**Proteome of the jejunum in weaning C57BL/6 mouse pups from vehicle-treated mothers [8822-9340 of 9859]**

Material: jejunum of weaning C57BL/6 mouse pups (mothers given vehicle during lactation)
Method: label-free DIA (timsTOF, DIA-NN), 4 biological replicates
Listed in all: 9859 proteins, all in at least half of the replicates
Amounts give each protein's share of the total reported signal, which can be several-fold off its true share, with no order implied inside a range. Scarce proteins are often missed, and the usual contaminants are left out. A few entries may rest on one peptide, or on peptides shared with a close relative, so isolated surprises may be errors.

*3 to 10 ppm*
Gene	Name
9930111J21Rik1	RIKEN cDNA 9930111J21 gene 1
Abca3	Phospholipid-transporting ATPase ABCA3
Abca7	ATP-binding cassette sub-family A member 7
Abhd14a	Protein ABHD14A
Abhd15	Protein ABHD15
Ablim3	Actin-binding LIM protein 3
Acap1	Arf-GAP with coiled-coil, ANK repeat and PH domain-containing protein 1
Accs	1-aminocyclopropane-1-carboxylate synthase-like protein 1
Adgrl3	Adhesion G protein-coupled receptor L3
Aen	Apoptosis-enhancing nuclease
Aim2	Interferon-inducible protein AIM2
Airim	AFG2-interacting ribosome maturation factor
Alox12	Polyunsaturated fatty acid lipoxygenase ALOX12
Ammecr1l	AMMECR1-like protein
Amotl1	Angiomotin-like protein 1
Ap3m2	AP-3 complex subunit mu-2
Apba1	Amyloid-beta A4 precursor protein-binding family A member 1
Apol7a	Apolipoprotein L 7a
Arel1	Apoptosis-resistant E3 ubiquitin protein ligase 1
Arhgap11a	Rho GTPase-activating protein 11A
Arhgef10	Rho guanine nucleotide exchange factor 10
Arid5b	AT-rich interactive domain-containing protein 5B
Armc7	Armadillo repeat-containing protein 7
Asb2	Ankyrin repeat and SOCS box protein 2
Atf6	Cyclic AMP-dependent transcription factor ATF-6 alpha
Atg10	Ubiquitin-like-conjugating enzyme ATG10
Azi2	5-azacytidine-induced protein 2
B4galnt3	Beta-1,4-N-acetylgalactosaminyltransferase 3
Bcl2l12	BCL2 like 12
Bcl9	B-cell CLL/lymphoma 9 protein
Bcl9l	B-cell CLL/lymphoma 9-like protein
C2cd3	C2 domain-containing protein 3
C9orf72	Guanine nucleotide exchange factor C9orf72 homolog
Ca5b	Carbonic anhydrase 5B, mitochondrial
Cacnb3	Voltage-dependent L-type calcium channel subunit beta-3
Calhm5	Calcium homeostasis modulator protein 5
Camkmt	Calmodulin-lysine N-methyltransferase
Camsap2	Calmodulin-regulated spectrin-associated protein 2
Card10	Caspase recruitment domain-containing protein 10
Castor2	Cytosolic arginine sensor for mTORC1 subunit 2
Ccdc126	Coiled-coil domain-containing protein 126
Ccdc28a	Coiled-coil domain containing 28A
Ccdc69	Coiled-coil domain-containing protein 69
Ccdc85b	Coiled-coil domain-containing protein 85B
Cct6b	T-complex protein 1 subunit zeta-2
Cd79a	B-cell antigen receptor complex-associated protein alpha chain
Cdc42se1	CDC42 small effector protein 1
Cdh19	Cadherin 19, type 2
Cenpo	Centromere protein O
Cep131	Centrosomal protein of 131 kDa
Cep250	Centrosome-associated protein CEP250
Cep95	Centrosomal protein of 95 kDa
Cfap298	Cilia- and flagella-associated protein 298
Chml	Rab proteins geranylgeranyltransferase component A 2
Chrm2	Muscarinic acetylcholine receptor M2
Cinp	Cyclin-dependent kinase 2-interacting protein
Ckap2l	Cytoskeleton-associated protein 2-like
Cnr1	Cannabinoid receptor 1
Col16a1	Collagen alpha-1(XVI) chain
Cpz	Carboxypeptidase Z
Crppa	D-ribitol-5-phosphate cytidylyltransferase
D630039A03Rik	RIKEN cDNA D630039A03 gene
Dbndd2	Dysbindin domain-containing protein 2
Def8	Differentially expressed in FDCP 8
Depdc5	GATOR1 complex protein DEPDC5
Diaph3	Protein diaphanous homolog 3
Dipk1a	Divergent protein kinase domain 1A
Dmwd	Dystrophia myotonica WD repeat-containing protein
Dnase1l1	Deoxyribonuclease-1-like 1
Dph6	Diphthine--ammonia ligase
Dph7	Diphthine methyltransferase
Dpy19l3	Protein C-mannosyl-transferase DPY19L3
Dtnb	Dystrobrevin beta
Dusp19	Dual specificity protein phosphatase 19
Dusp6	Dual specificity protein phosphatase 6
Dyrk2	Dual specificity tyrosine-phosphorylation-regulated kinase 2
Edrf1	Erythroid differentiation-related factor 1
Elf2	ETS-related transcription factor Elf-2
Ercc6	DNA excision repair protein ERCC-6
Ercc8	DNA excision repair protein ERCC-8
F7	Coagulation factor VII
Fam118a	Protein FAM118A
Fam133b	Protein FAM133B
Fam221a	Protein FAM221A
Fbxo25	F-box only protein 25
Fcn1	Ficolin-1
Fem1c	Protein fem-1 homolog C
Fmo1	Flavin-containing monooxygenase 1
Foxj2	Forkhead box protein J2
Foxp4	Forkhead box protein P4
Fpgt	Fucose-1-phosphate guanylyltransferase
Frat1	Proto-oncogene FRAT1
Fv1	Friend virus susceptibility protein 1
Galnt5	Polypeptide N-acetylgalactosaminyltransferase 5
Gas1	Growth arrest-specific protein 1
Gcnt2	N-acetyllactosaminide beta-1,6-N-acetylglucosaminyl-transferase
Gigyf1	GRB10-interacting GYF protein 1
Gimap7	GTPase, IMAP family member 7
Glyctk	Glycerate kinase
Gm11437	Uncharacterized protein C17orf78 homolog
Gm45871	Predicted gene 45871
Gmnn	Geminin
Gon4l	GON-4-like protein
Gpatch2	G patch domain-containing protein 2
Gpr155	Lysosomal cholesterol signaling protein
Grb14	Growth factor receptor-bound protein 14
Grk5	G protein-coupled receptor kinase 5
Hes1	Transcription factor HES-1
Hivep1	Zinc finger protein 40
Hjurp	Holliday junction recognition protein
Hlcs	Biotin--protein ligase
Hpcal4	Hippocalcin-like protein 4
Hus1	Checkpoint protein HUS1
Id3	DNA-binding protein inhibitor ID-3
Ids	Iduronate 2-sulfatase
Igfbp5	Insulin-like growth factor-binding protein 5
Ighv5-17	Immunoglobulin heavy variable 5-17
Ighv9-2	Immunoglobulin heavy variable V9-2
Igkv9-120	Immunoglobulin kappa chain variable 9-120
Ihh	Indian hedgehog protein
Il13ra1	Interleukin-13 receptor subunit alpha-1
Inmt	Indolethylamine N-methyltransferase
Jun	Transcription factor Jun
Katnip	Katanin-interacting protein
Kbtbd4	Kelch repeat and BTB domain-containing protein 4
Kcnk5	Potassium channel TASK2
Kdelr3	ER lumen protein-retaining receptor 3
Kdm4b	Lysine-specific demethylase 4B
Kdm6b	Lysine-specific demethylase 6B
Kif1a	Kinesin-like protein KIF1A
Klhl36	Kelch-like protein 36
Lin7a	Protein lin-7 homolog A
Lox	Protein-lysine 6-oxidase
Lpin1	Phosphatidate phosphatase LPIN1
Lpxn	Leupaxin
Lrch2	Leucine-rich repeat and calponin homology domain-containing protein 2
Lrmda	Leucine-rich melanocyte differentiation-associated protein
Lrrc26	Leucine-rich repeat-containing protein 26
Lrrn4	Leucine-rich repeat neuronal protein 4
Ltbp3	Latent-transforming growth factor beta-binding protein 3
Ly9	T-lymphocyte surface antigen Ly-9
Map3k1	Mitogen-activated protein kinase kinase kinase 1
Mapk7	Mitogen-activated protein kinase 7
Mblac2	Acyl-coenzyme A thioesterase MBLAC2
Mcf2l	Guanine nucleotide exchange factor DBS
Mcm10	Protein MCM10 homolog
Mcpt1	Mast cell protease 1
Med7	Mediator of RNA polymerase II transcription subunit 7
Mest	Mesoderm-specific transcript protein
Mettl25	Probable methyltransferase-like protein 25
Mfap4	Microfibril-associated glycoprotein 4
Mid1ip1	Mid1-interacting protein 1
Mid2	Probable E3 ubiquitin-protein ligase MID2
Milr1	Allergin-1
Mindy2	Ubiquitin carboxyl-terminal hydrolase MINDY-2
Mknk1	MAP kinase-interacting serine/threonine-protein kinase 1
Mllt6	Myeloid/lymphoid or mixed-lineage leukemia; translocated to, 6
Mlxip	MLX-interacting protein
Mmadhc	Cobalamin trafficking protein CblD
Mospd1	Motile sperm domain-containing protein 1
Mppe1	Metallophosphoesterase 1
Msl1	Male-specific lethal 1 homolog
Msl3	MSL complex subunit 3
Mtcl2	Microtubule cross-linking factor 2
Mtf1	Metal regulatory transcription factor 1
Mup4	Major urinary protein 4
Mxd1	Max dimerization protein 1
N4bp1	NEDD4-binding protein 1
Narf	Nuclear prelamin A recognition factor
Ndrg4	Protein NDRG4
Nek1	Serine/threonine-protein kinase Nek1
Ngrn	Neugrin
Nkapd1	NKAP domain containing 1
Nopchap1	NOP protein chaperone 1
Npr3	Atrial natriuretic peptide receptor 3
Nr5a2	Nuclear receptor subfamily 5 group A member 2
Nrde2	Nuclear exosome regulator NRDE2
Nts	Neurotensin/neuromedin N
Orc6	Origin recognition complex subunit 6
Orm2	Alpha-1-acid glycoprotein 2
Osbpl5	Oxysterol-binding protein-related protein 5
Otud3	OTU domain-containing protein 3
Otud5	OTU domain-containing protein 5
Paqr9	Membrane progesterone receptor epsilon
Pask	PAS domain-containing serine/threonine-protein kinase
Pcdh12	Protocadherin-12
Pcdhgc3	Protocadherin gamma-C3
Pcgf1	Polycomb group RING finger protein 1
Pdzrn3	E3 ubiquitin-protein ligase PDZRN3
Pear1	Platelet endothelial aggregation receptor 1
Pet100	Protein PET100 homolog, mitochondrial
Pibf1	Progesterone immunomodulatory binding factor 1
Pkig	cAMP-dependent protein kinase inhibitor gamma
Plekha8	Pleckstrin homology domain-containing family A member 8
Plekho1	Pleckstrin homology domain-containing family O member 1
Plp1	Myelin proteolipid protein
Poc1a	POC1 centriolar protein homolog A
Poll	DNA polymerase lambda
Pomk	Protein O-mannose kinase
Pomt1	Protein O-mannosyl-transferase 1
Ppm1k	Protein phosphatase Mn(2+)-dependent 1K
Prex2	Phosphatidylinositol 3,4,5-trisphosphate-dependent Rac exchanger 2 protein
Prnd	Prion-like protein doppel
Prr12	Proline-rich protein 12
Psd3	PH and SEC7 domain-containing protein 3
Ptpn7	Tyrosine-protein phosphatase non-receptor type 7
Ptprd	Receptor-type tyrosine-protein phosphatase delta
Ptprr	Receptor-type tyrosine-protein phosphatase R
Pycr1	Pyrroline-5-carboxylate reductase 1, mitochondrial
Q3TEI4	Uncharacterized protein C15orf39 homolog
Q8R3Y5	Uncharacterized protein C19orf47 homolog
R3hdm2	R3H domain-containing protein 2
Rab11fip5	Rab11 family-interacting protein 5
Rad54l	DNA repair and recombination protein RAD54-like
Rdh16	Retinol dehydrogenase 16
Reg3a	Regenerating islet-derived protein 3-alpha
Repin1	DNA-binding protein REPIN1
Retnlb	Resistin-like beta
Rfesd	Rieske domain-containing protein
Rfx5	DNA-binding protein Rfx5
Rgma	Repulsive guidance molecule A
Rgp1	RAB6A-GEF complex partner protein 2
Rhoc	Rho-related GTP-binding protein RhoC
Rhoj	Rho-related GTP-binding protein RhoJ
Rit1	GTP-binding protein Rit1
Rnase6	Ribonuclease K6
Rnf10	E3 ubiquitin-protein ligase RNF10
Rsrp1	Arginine/serine-rich protein 1
Rttn	Rotatin
Ryr2	Ryanodine receptor 2
Samd4a	Protein Smaug homolog 1
Satb1	DNA-binding protein SATB1
Scarf1	Scavenger receptor class F member 1
Scube1	Signal peptide, CUB and EGF-like domain-containing protein 1
Selenbp2	Selenium-binding protein 2
Sema4d	Semaphorin-4D
Senp8	Sentrin-specific protease 8
Septin3	Neuronal-specific septin-3
Sgk3	Serine/threonine-protein kinase Sgk3
Shb	SH2 domain-containing adapter protein B
Siglec5	Sialic acid-binding Ig-like lectin 5
Slc20a2	Sodium-dependent phosphate transporter 2
Slc22a5	Organic cation/carnitine transporter 2
Slc25a23	Mitochondrial adenyl nucleotide antiporter SLC25A23
Slc2a8	Solute carrier family 2, facilitated glucose transporter member 8
Slc36a1	Proton-coupled amino acid transporter 1
Slc37a2	Glucose-6-phosphate exchanger SLC37A2
Slc4a10	Sodium-driven chloride bicarbonate exchanger
Slc5a9	Sodium/glucose cotransporter 4
Slc66a3	Solute carrier family 66 member 3
Slfn2	Schlafen family member 2
Slit3	Slit homolog 3 protein
Smad5	Mothers against decapentaplegic homolog 5
Smtnl2	Smoothelin-like protein 2
Snrnp48	U11/U12 small nuclear ribonucleoprotein 48 kDa protein
Snx29	Sorting nexin-29
Spag5	Sperm-associated antigen 5
Spty2d1	Protein SPT2 homolog
Srf	Serum response factor
Ssh1	Protein phosphatase Slingshot homolog 1
Ssh2	Protein phosphatase Slingshot homolog 2
Stradb	STE20-related kinase adapter protein beta
Sufu	Suppressor of fused homolog
Svep1	Sushi, von Willebrand factor type A, EGF and pentraxin domain-containing protein 1
Tab2	TGF-beta-activated kinase 1 and MAP3K7-binding protein 2
Tab3	TGF-beta-activated kinase 1 and MAP3K7-binding protein 3
Taf11	Transcription initiation factor TFIID subunit 11
Taf13	Transcription initiation factor TFIID subunit 13
Tafazzin	Tafazzin
Tatdn3	Putative deoxyribonuclease TATDN3
Tbc1d20	TBC1 domain family member 20
TCAIM	T-cell activation inhibitor, mitochondrial
Tead1	Transcriptional enhancer factor TEF-1
Tfdp1	Transcription factor Dp-1
Tlr7	Toll-like receptor 7
Tmem222	Transmembrane protein 222
Tmem62	Transmembrane protein 62
Tmub2	Transmembrane and ubiquitin-like domain-containing protein 2
Tnfrsf11a	Tumor necrosis factor receptor superfamily member 11A
Tnrc18	Trinucleotide repeat-containing gene 18 protein
Tomm7	Mitochondrial import receptor subunit TOM7 homolog
Traf5	TNF receptor-associated factor 5
Trim59	Tripartite motif-containing protein 59
Trpt1	tRNA 2'-phosphotransferase 1
Ttc22	Tetratricopeptide repeat protein 22
Ttc28	Tetratricopeptide repeat protein 28
Ttk	Dual specificity protein kinase TTK
Ugt1a9	UDP-glucuronosyltransferase 1A9
Unc13b	Protein unc-13 homolog B
Unc5b	Netrin receptor UNC5B
Upf3a	UPF3 regulator of nonsense transcripts homolog A (Yeast)
Usp28	Ubiquitin carboxyl-terminal hydrolase 28
Yod1	Ubiquitin thioesterase OTU1
Zbtb11	Zinc finger and BTB domain-containing protein 11
Zbtb17	Zinc finger and BTB domain-containing protein 17
Zbtb40	Zinc finger and BTB domain containing 40
Zbtb9	Zinc finger and BTB domain-containing protein 9
Zc3h12a	Endoribonuclease ZC3H12A
Zfp292	Zinc finger protein 292
Zfp646	Zinc finger protein 646
Zfp971	Zinc finger protein 971
Zmiz2	Zinc finger MIZ domain-containing protein 2
Znf106	Zinc finger protein 106
Znf516	Zinc finger protein 516
Znf691	Zinc finger protein 691
Zranb3	DNA annealing helicase and endonuclease ZRANB3
Zwint	Outer kinetochore KNL1 complex subunit ZWINT

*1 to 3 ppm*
Gene	Protein name
1810065E05Rik	RIKEN cDNA 1810065E05 gene
Abcc10	ATP-binding cassette sub-family C member 10
Abl2	Tyrosine-protein kinase ABL2
Adck2	Uncharacterized aarF domain-containing protein kinase 2
Adcy4	Adenylate cyclase type 4
Adss1	Adenylosuccinate synthetase isozyme 1
Akap11	A kinase anchor protein 11
Akirin2	Akirin-2
Anapc11	Anaphase-promoting complex subunit 11
Ankrd27	Ankyrin repeat domain-containing protein 27
Ap3b2	AP-3 complex subunit beta-2
Aqp7	Aquaporin-7
Areg	Amphiregulin
Arhgef28	Rho guanine nucleotide exchange factor 28
Armcx1	Armadillo repeat-containing X-linked protein 1
Aste1	Single-strand DNA endonuclease ASTE1
Atf6b	Cyclic AMP-dependent transcription factor ATF-6 beta
Atg4c	Cysteine protease ATG4C
Atrip	ATR-interacting protein
Atxn7	Ataxin-7
Atxn7l3	Ataxin-7-like protein 3
B4galt7	Beta-1,4-galactosyltransferase 7
Bahd1	Bromo adjacent homology domain-containing 1 protein
Bcat1	Branched-chain-amino-acid aminotransferase, cytosolic
Bicd1	Protein bicaudal D homolog 1
Bmper	BMP-binding endothelial regulator protein
Brf1	Transcription factor IIIB 90 kDa subunit
Calcb	Calcitonin gene-related peptide 2
Camp	Cathelicidin antimicrobial peptide
Camsap1	Calmodulin-regulated spectrin-associated protein 1
Ccdc117	Coiled-coil domain-containing protein 117
Ccdc120	Coiled-coil domain-containing protein 120
Ccnd2	G1/S-specific cyclin-D2
Ccpg1	Cell cycle progression protein 1
Cd40	Tumor necrosis factor receptor superfamily member 5
Cd55	Complement decay-accelerating factor, GPI-anchored
Cdx1	Homeobox protein CDX-1
Cep152	Centrosomal protein of 152 kDa
Cep68	Centrosomal protein of 68 kDa
Ces1b	Carboxylic ester hydrolase
Cfap410	Cilia- and flagella-associated protein 410
Cgnl1	Cingulin-like protein 1
Clec2e	C-type lectin domain family 2 member E
Col13a1	Collagen alpha-1(XIII) chain
Crb3	Protein crumbs homolog 3
Crcp	DNA-directed RNA polymerase III subunit RPC9
Crtc1	CREB-regulated transcription coactivator 1
Crtc3	CREB-regulated transcription coactivator 3
Dapk1	Death-associated protein kinase 1
Dennd2a	DENN domain-containing protein 2A
Desi2	Deubiquitinase DESI2
Dgcr2	Integral membrane protein DGCR2/IDD
Dlg2	Disks large homolog 2
Dtx2	Probable E3 ubiquitin-protein ligase DTX2
Dusp11	RNA/RNP complex-1-interacting phosphatase
Dusp22	Dual specificity protein phosphatase 22
Egflam	Pikachurin
Eif4ebp2	Eukaryotic translation initiation factor 4E-binding protein 2
Elf4	ETS-related transcription factor Elf-4
Epn3	Epsin-3
Ereg	Proepiregulin
Ezh1	Histone-lysine N-methyltransferase EZH1
F13b	Coagulation factor XIII B chain
Fancd2	Fanconi anemia group D2 protein homolog
Faxc	Failed axon connections homolog
Fbrs	Probable fibrosin-1
Fbxo21	F-box only protein 21
Fes	Tyrosine-protein kinase Fes/Fps
Fgfr2	Fibroblast growth factor receptor 2
Fhip1a	FHF complex subunit HOOK-interacting protein 1A
Fndc1	Fibronectin type III domain-containing protein 1
Gas6	Growth arrest-specific protein 6
Gpr180	Integral membrane protein GPR180
Gprc5a	Retinoic acid-induced protein 3
Gramd1a	Protein Aster-A
Grm1	Metabotropic glutamate receptor 1
Gucd1	Protein GUCD1
Helq	Helicase POLQ-like
Hvcn1	Voltage-gated hydrogen channel 1
Hyal2	Hyaluronidase-2
Ifngr2	Ifngr2 protein
Ighv5-4	Immunoglobulin heavy variable 5-4
Ighv7-3	Immunoglobulin heavy variable 7-3
Igkv16-104	Immunoglobulin kappa variable 16-104
Iigp1c	Interferon inducible GTPase 1C
Il22ra1	Interleukin-22 receptor subunit alpha-1
Irag2	Inositol 1,4,5-triphosphate receptor associated 2
Kat6b	Histone acetyltransferase KAT6B
Kcp	Kielin/chordin-like protein
Kct2	Keratinocyte-associated transmembrane protein 2
Kiaa0232	Uncharacterized protein KIAA0232
Klf4	Krueppel-like factor 4
Klhl2	Kelch-like protein 2
Kmt5a	N-lysine methyltransferase KMT5A
Kmt5b	Histone-lysine N-methyltransferase KMT5B
Krcc1	Lysine-rich coiled-coil protein 1
L3mbtl3	Lethal(3)malignant brain tumor-like protein 3
Laptm4a	Lysosomal-associated transmembrane protein 4A
Lbp	Lipopolysaccharide-binding protein
Lcat	Phosphatidylcholine-sterol acyltransferase
Map2	Microtubule-associated protein 2
Map4k1	Mitogen-activated protein kinase kinase kinase kinase 1
Map4k2	Mitogen-activated protein kinase kinase kinase kinase 2
Mapk6	Mitogen-activated protein kinase 6
Marchf7	E3 ubiquitin-protein ligase MARCHF7
Mastl	Serine/threonine-protein kinase greatwall
Mcoln1	Mucolipin-1
Med26	Mediator of RNA polymerase II transcription subunit 26
Mitd1	MIT domain-containing protein 1
Mospd3	Motile sperm domain-containing protein 3
Mpped2	Metallophosphoesterase MPPED2
Ms4a4a	Membrane-spanning 4-domains, subfamily A, member 4A
Msantd5l	Myb/SANT DNA binding domain containing 5 like
Mthfd2l	Bifunctional methylenetetrahydrofolate dehydrogenase/cyclohydrolase 2, mitochondrial
Mthfs	5-formyltetrahydrofolate cyclo-ligase
Mtmr4	Phosphatidylinositol-3,5-bisphosphate 3-phosphatase MTMR4
Mtss1	Protein MTSS 1
Myrfl	Myelin regulatory factor-like protein
Nbr1	Next to BRCA1 gene 1 protein
Ncoa4	Nuclear receptor coactivator 4
Ncoa6	Nuclear receptor coactivator 6
Nfat5	Nuclear factor of activated T-cells 5
Nfatc4	Nuclear factor of activated T-cells, cytoplasmic 4
Nhsl1	NHS-like protein 1
Nmrk1	Nicotinamide riboside kinase 1
Noct	Nocturnin
Notch3	Neurogenic locus notch homolog protein 3
Obp2a	Odorant-binding protein 2a
Pcgf6	Polycomb group RING finger protein 6
Pex2	Peroxisome biogenesis factor 2
Pfkfb3	6-phosphofructo-2-kinase/fructose-2, 6-biphosphatase 3 splice variant 3
Pgcka1	PDCD10 and GCKIII kinases-associated protein 1
Phc3	Polyhomeotic-like protein 3
Phf12	PHD finger protein 12
Pirb	Paired immunoglobulin-like receptor B
Pkn3	Serine/threonine-protein kinase N3
Plcb2	1-phosphatidylinositol 4,5-bisphosphate phosphodiesterase beta-2
Plce1	1-phosphatidylinositol 4,5-bisphosphate phosphodiesterase epsilon-1
Pms2	Mismatch repair endonuclease PMS2
Pnpla7	Patatin-like phospholipase domain-containing protein 7
Ppp1r35	Protein phosphatase 1 regulatory subunit 35
Prxl2c	Peroxiredoxin-like 2C
Pwwp2b	PWWP domain-containing protein 2B
Q99KU6	Bombesin receptor-activated protein C6orf89 homolog
Q9CRW3	UPF0538 protein C2orf76 homolog
R3hdm4	R3H domain-containing protein 4
Rara	Retinoic acid receptor alpha
Rarb	Retinoic acid receptor beta
Rassf3	Ras association domain-containing protein 3
Rec8	Meiotic recombination protein REC8 homolog
Rin2	Ras and Rab interactor 2
Robo1	Roundabout homolog 1
Rph3a	Rabphilin-3A
Rpp14	Ribonuclease P protein subunit p14
Samtor	S-adenosylmethionine sensor upstream of mTORC1
Saysd1	SAYSvFN domain-containing protein 1
Scara5	Scavenger receptor class A member 5
Serac1	Protein SERAC1
Sergef	Secretion-regulating guanine nucleotide exchange factor
Serpini1	Neuroserpin
Setdb2	Histone-lysine N-methyltransferase SETDB2
Sgk1	Serine/threonine-protein kinase Sgk1
Sh3pxd2a	SH3 and PX domain-containing protein 2A
Siglec12	Sialic acid-binding Ig-like lectin 12
Sik2	Serine/threonine-protein kinase SIK2
Slc1a1	Excitatory amino acid transporter 3
Slc2a7	Solute carrier family 2, facilitated glucose transporter member 7
Slc35g1	Solute carrier family 35 member G1
Slc5a6	Sodium-dependent multivitamin transporter
Slc5a7	High affinity choline transporter 1
Slfn1	Schlafen family member 1
Smim10l1	Small integral membrane protein 10 like 1
Sox13	Transcription factor SOX-13
Sp2	Transcription factor Sp2
Spata2	Spermatogenesis-associated protein 2
Srek1ip1	Protein SREK1IP1
Ssc5d	Soluble scavenger receptor cysteine-rich domain-containing protein SSC5D
Ssna1	Microtubule nucleation factor SSNA1
Ssx2ip	Afadin- and alpha-actinin-binding protein
Stfa3	Stefin-3
Syde1	Rho GTPase-activating protein SYDE1
Tef	Thyrotroph embryonic factor
Tlcd4	TLC domain-containing protein 4
Tmem123	Porimin
Tmem139	Transmembrane protein 139
Tmem219	Insulin-like growth factor-binding protein 3 receptor
Top3a	DNA topoisomerase 3-alpha
Topors	E3 ubiquitin-protein ligase Topors
Tp53	Cellular tumor antigen p53
Tpd52l1	Tumor protein D53
Trappc14	Trafficking protein particle complex subunit 14
Tspan5	Tetraspanin-5
Ttc32	Tetratricopeptide repeat protein 32
Tubb2b	Tubulin beta-2B chain
Ubxn2a	UBX domain-containing protein 2A
Unkl	Putative E3 ubiquitin-protein ligase UNKL
Usp46	Ubiquitin carboxyl-terminal hydrolase 46
Zbed3	Zinc finger BED domain-containing protein 3
Zbtb16	Zinc finger and BTB domain containing 16
Zbtb43	Zinc finger and BTB domain-containing protein 43
Zcrb1	Zinc finger CCHC-type and RNA-binding motif-containing protein 1
Zfp358	Zinc finger protein 358
Zfp36l1	mRNA decay activator protein ZFP36L1
Zfp825	Zinc finger protein 825
Zfp934	Zinc finger protein 934
Zfp948	Zinc finger protein 948
Zfyve27	Protrudin
Zmat5	Zinc finger matrin-type protein 5
Znf318	Zinc finger protein 318
Znf385a	Zinc finger protein 385A
Znf574	Zinc finger protein 574
Zscan21	Zinc finger and SCAN domain-containing protein 21